C4B63_18g156 (protein mkt1), Trypanosoma cruzi

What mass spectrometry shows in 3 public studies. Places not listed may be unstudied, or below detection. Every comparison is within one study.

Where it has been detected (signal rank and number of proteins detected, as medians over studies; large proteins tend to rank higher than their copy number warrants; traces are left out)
trypomastigotes | no. 600 of 2300 (1 study)

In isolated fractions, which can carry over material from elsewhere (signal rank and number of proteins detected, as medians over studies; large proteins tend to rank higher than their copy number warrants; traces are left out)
cultured cells, soluble fraction | no. 250 of 2000 (1 study)

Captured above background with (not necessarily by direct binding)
anti-eIF4E4 IP vs control IgG IP, nutritional stress, in immunoprecipitates from Trypanosoma cruzi Dm28c epimastigote lysates: 4× (n=2)
eIF4E3-GFP pull-down vs GFP alone, nutritional stress, in tag pull-downs from Trypanosoma cruzi Dm28c epimastigotes expressing GFP-tagged proteins: quantified only in E3-GFP stress (n=3)